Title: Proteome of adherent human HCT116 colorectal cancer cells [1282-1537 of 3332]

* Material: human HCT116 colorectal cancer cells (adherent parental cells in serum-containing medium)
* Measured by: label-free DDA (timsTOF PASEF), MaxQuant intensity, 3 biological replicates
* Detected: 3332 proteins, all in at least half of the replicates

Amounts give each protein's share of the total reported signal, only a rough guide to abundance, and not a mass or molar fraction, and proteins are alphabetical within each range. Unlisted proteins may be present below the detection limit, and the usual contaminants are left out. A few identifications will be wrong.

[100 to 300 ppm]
* AATF
* ADD1
* AHCTF1
* AIFM1
* AK3
* ASF1A
* ASH2L
* ATP5MK
* BID
* BYSL
* CCDC124
* CNOT1
* COPS6
* COX4I1
* CPT1A
* CSNK2B
* CSTF2
* CUL3
* CUL4B
* DDX23
* DDX52
* DHX30
* DNAJC3
* DTYMK
* ECI1
* ECI2
* EEF1E1
* ESRP1
* EXOSC7
* FERMT1
* FLNC
* GALK1
* GCLM
* GFM1
* GNAI3
* GNAS
* GRB2
* GSS
* GTPBP1
* HBS1L
* HTATSF1
* IDH2
* IGF2R
* ISYNA1
* KPNA3
* MCCC2
* MCTS1
* MMS19
* MOB1A/MOB1B
* MRPS23
* MTPAP
* MTX2
* NAA10
* NCKAP1
* NDUFB4
* NHP2
* NIBAN2
* NLN
* NMT1
* NUDCD2
* OSBP
* PDCD6
* PDLIM1
* PDLIM5
* PDLIM7
* PELP1
* PGM2
* PGM3
* PLXNB2
* POLR2E
* PPP4C
* PRDX2
* PRPF3
* PSME2
* PTK7
* PUS1
* RAB6D/RAB6C
* RANBP3
* RCL1
* RNMT
* RPA2
* RPL18A
* RPP30
* RPRD1B
* RRP9
* SEC31A
* SEH1L
* SF3B5
* SH3GL1
* SH3KBP1
* SMCHD1
* SNX9
* SPAG9
* SRSF9
* THOC2
* TRIP12
* TTC1
* UBE2I
* UBE3A
* UBQLN4
* UHRF1
* UQCRH/UQCRHL
* UTP4
* XPOT

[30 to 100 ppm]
* AAMP
* ABHD14B
* AGL
* AIP
* AK1
* ANKHD1
* AP2A2
* APMAP
* ARCN1
* ATP5MG
* ATP6V1G1/ATP6V1G2
* BAIAP2
* BANF1
* BOLA2
* CALD1
* CCAR1
* CD109
* CFDP1
* CHERP
* CHMP4B
* CIAPIN1
* CSNK2A2
* CTPS1
* CUL2
* CYP51A1
* DAP3
* DDI2
* DDX10
* DEK
* DNAJC2
* DOCK4/DOCK3
* ECHDC1
* EIF1/EIF1B
* EIF2A
* EIF5
* EML2
* ENAH
* EPB41L1
* EXOSC3
* FAM136A
* GGCT
* GLRX
* GMFB
* GNL2
* GNL3
* GPS1
* GTF3C4
* HEXIM1
* HGS
* HIBCH
* HNRNPH2
* HPCAL1/HPCA
* HSD17B11
* IL18
* KPNA6
* LASP1
* LBR
* LEMD3
* LSM14A
* LYPLA2
* MACROH2A1
* MAK16
* MAP2K2
* MRPS34
* MTOR
* NAPRT
* NDUFA10
* NDUFA9
* NDUFAB1
* NDUFS6
* NFKB1
* NFXL1
* NOC3L
* NOL11
* NOLC1
* NRAS
* NTMT1
* NUP160
* NUP37
* NUP43
* NUP50
* NUP54
* NXF1
* OCIAD1
* PAK1IP1
* PFDN5
* PICALM
* PITPNA
* PMM2
* PNPT1
* POLR2B
* POLR2C
* POLR2D
* PPAN
* PPIH
* PPP1R9B
* PPWD1
* PSMD8
* PSPH
* PTPN12
* PUM1
* PYCR2
* RAB18
* RAB35
* RAB8A
* RAE1
* RAVER1
* RBM12
* RELA
* RHOG
* RNPS1
* RPRD1A
* RPS23
* RPS27
* RPS6KA1
* RRAS2
* SAE1
* SCAMP3
* SEC22B
* SEC23A
* SEC23B
* SHPK
* SHTN1
* SMAP
* SNRNP40
* SNRPF
* SPCS2
* SRM
* SRP54
* STXBP2
* SYMPK
* TACO1
* TBRG4
* TCOF1
* TECR
* THOP1
* TK1
* TM9SF4
* TMED2
* TPP2
* TRIM47
* TRRAP
* TSR1
* UBFD1
* UBXN1
* UGP2
* VASP
* WDR74
* WDR75
* XRCC4
* YTHDF2
* ZC3H15